Title: Mus musculus Cytochrome P450 7B1 (Cyp7b1)

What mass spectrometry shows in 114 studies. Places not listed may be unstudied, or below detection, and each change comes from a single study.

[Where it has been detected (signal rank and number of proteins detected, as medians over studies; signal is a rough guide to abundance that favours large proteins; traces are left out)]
- hepatocytes	rank 620 of 3900 (5 studies, 310 to 3100)
- liver	rank 940 of 4800 (78 studies, middle half 650 to 1700)
- primary hepatocytes	rank 1100 of 4900 (2 studies, 940 to 1300)
- MIN6 cells	rank 2000 of 8300 (1 study)
- kidney	rank 1700 of 5800 (12 studies, middle half 990 to 2200)
- glomeruli	rank 3900 of 9700 (1 study)
- hippocampus	rank 3700 of 7200 (4 studies, 2800 to 5200)
- brain	rank 4500 of 10000 (2 studies, 2500 to 6400)
- cortex	rank 3600 of 6700 (1 study)
- hippocampal neurons	rank 4300 of 8000 (1 study)
- hypothalamus	rank 3700 of 6000 (1 study)
- kidney glomerulus	rank 4700 of 8800 (1 study)
- cerebral cortex	rank 4900 of 8600 (1 study)
- subcutaneous adipose tissue	rank 4900 of 8700 (1 study)
- striatum	rank 5200 of 8800 (1 study)
- forebrain	rank 4900 of 7600 (1 study)
- pancreas	rank 5000 of 7900 (1 study)
- fibroblasts	rank 5000 of 7900 (1 study)
- visceral adipose tissue	rank 5400 of 8700 (1 study)
- hepatoma cells	rank 5400 of 8600 (1 study)
- thalamus	rank 5600 of 8800 (1 study)

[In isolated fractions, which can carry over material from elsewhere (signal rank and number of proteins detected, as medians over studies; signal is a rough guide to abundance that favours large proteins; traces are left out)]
- kidney, integral membranes	rank 180 of 1700 (1 study)
- liver, mitochondria	rank 450 of 2300 (4 studies, 360 to 590)
- liver, membranes	rank 480 of 2400 (1 study)
- brain, extracellular vesicles	rank 640 of 3700 (1 study)

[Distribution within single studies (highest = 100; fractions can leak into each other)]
- liver 100, kidney 33, brain 10
- liver 100, kidney 43, brain 13
- liver 100, kidney 16, brain 5, lung 4, down to stomach 3

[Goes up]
- DSS colitis day 80 vs healthy [decellularized extracellular matrix of colon from mice]: 1.6x (n=5)
- NPLC0393 vs no NPLC0393, both with CCl4 [liver of male C57BL/6 mice]: 2.8x (n=3)
- high-fat diet vs normal chow diet [liver of adult male C57BL/6J mice]: 2.1x (n=2)
- cold (5 °C) vs thermoneutral (30 °C), 3 weeks [liver of male C57BL/6J mice]: 2.7x (n=8)
- bleomycin-induced fibrosis at day 28 vs healthy day 0 [lung tissue of mice]: 2.4x (n=4)
- 24 h 2D culture of primary hepatocytes vs whole liver [primary hepatocytes isolated from liver of adult male C57BL/6NTac mice and 2D-cultured vs liver of adult male C57BL/6NTac mice]: 2.8x (n=8)
- imiquimod with vehicle gel vs vehicle gel only [back skin of adult mice]: 4.8x (n=6)
- cold (5 °C) vs thermoneutral (30 °C), 3 weeks [subcutaneous white adipose tissue of male C57BL/6J mice]: 2.2x (n=5)

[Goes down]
- unilateral ureteral obstruction vs sham operation [kidney of adult mice]: 48x (n=5)
- ischemia-reperfusion injury vs sham, both on control diet [kidney of male mice]: 1.7x (n=3)
- ischemia-reperfusion injury vs sham, both on methionine-deprived diet [kidney of male mice]: 1.6x (n=3)
- DEN-induced tumor vs saline-treated liver [mitochondria isolated from liver of adult C3H/HeJ mice]: 5.1x (n=8)
- DEN-induced tumor vs nontumor tissue of DEN-treated mice [mitochondria isolated from liver of adult C3H/HeJ mice]: 5.3x (n=9)
- Apc/Smad4 intestinal cancer cachexia vs wild-type littermates, females [liver of C57BL/6N-background mice]: 2.6x (n=2)
- Apc/Smad4 intestinal cancer cachexia vs wild-type littermates, males [liver of C57BL/6N-background mice]: 3.2x (n=2)
- SEKI melanoma xenograft cachexia vs tumour-free controls, males [liver of BALB/c nude mice]: 3.4x (n=2)
- high-fat diet vs normal chow, wild type [liver of mice]: 3.7x (n=5)
- CCl4 vs olive oil control [liver of male C57BL/6 mice]: 6.6x (n=3)
- IMT vs vehicle, both on a chow diet [ultrapure mitochondria isolated from liver of adult male C57BL/6N mice on a chow diet]: 1.6x (n=3)
- advanced NASH (fibrotic) vs normal [liver of mice]: 3.4x (n=8)
- high-fat diet vs regular chow diet, 6 months [liver of Ldlr-deficient mice]: 10x (n=6)
- liver-specific Lonp1 knockout vs wild type [liver of mice]: 17x (n=3)
- old (19-21 months) vs young adult (3-4 months) [liver of mice]: 2x (n=5)
- C26 tumour-bearing cachexia vs PBS control, both vehicle-treated [liver of adult male CD2F1 mice]: 2.6x (n=4)
- long-acting glucagon analogue vs vehicle, chow diet [liver of mice]: 3.3x (n=4)
- high-fat diet vs normal chow diet [liver of mice]: 5.3x (n=8)
- zileuton vs vehicle gel, both with imiquimod [back skin of adult mice]: 1.5x (n=6)
- cligosiban vs vehicle gel, both with imiquimod [back skin of adult mice]: 1.6x (n=6)

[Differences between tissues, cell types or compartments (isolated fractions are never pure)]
- kidney vs brain [Mus musculus]: 3.2x higher (n=2)
- kidney vs liver, ZT4 [Mus musculus nuclear extract]: 3.3x higher (n=3)
- kidney vs liver, ZT10 [Mus musculus nuclear extract]: 3.1x lower (n=3)
- lobule layer 8 vs lobule layer 1 [hepatocytes sorted by CD73 and E-cadherin from mouse liver]: 2.9x lower (n=5)
- liver vs brain [Mus musculus]: 9.9x higher (n=2)
- liver vs brain [Mus musculus]: 7.3x higher (n=2)
- lung vs liver, ZT7 [Mus musculus nuclear extract]: quantified only in Liver ZT7 (n=3)